**Sarkosyl-insoluble brain proteins in Alzheimer's disease versus age-matched controls: human angular gyrus**

Angular gyrus tissue from donors with Alzheimer's disease and from age-matched controls was extracted with 1% sarkosyl and high salt. The insoluble pellet was then analysed by label-free proteomics after peptide fractionation. This fraction is enriched for protein aggregates such as tau tangles and amyloid plaques, so differences reflect how much of each protein ends up insoluble, not its total amount in the tissue.

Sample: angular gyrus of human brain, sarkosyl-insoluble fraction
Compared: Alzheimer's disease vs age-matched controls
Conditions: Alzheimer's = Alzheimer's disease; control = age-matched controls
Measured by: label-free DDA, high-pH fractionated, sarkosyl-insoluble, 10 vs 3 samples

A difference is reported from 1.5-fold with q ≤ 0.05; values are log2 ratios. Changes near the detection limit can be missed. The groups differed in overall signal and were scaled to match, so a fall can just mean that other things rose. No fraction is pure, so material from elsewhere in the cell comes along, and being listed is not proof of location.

Of 7498 proteins tested, 1 was higher and none lower in “Alzheimer's” than in “control”.

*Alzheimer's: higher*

| Symbol | Accession | Log2 ratio | Consistent replicates | q |
| --- | --- | --- | --- | --- |
| GPC5 | P78333 | +2.8 | 10/10 | 0.04 |

Glypican-5, a heparan sulfate proteoglycan, is higher in the Alzheimer's samples (about 7-fold). Heparan sulfate proteoglycans are known to co-deposit with amyloid plaques. With few control brains, only large and consistent differences can be detected.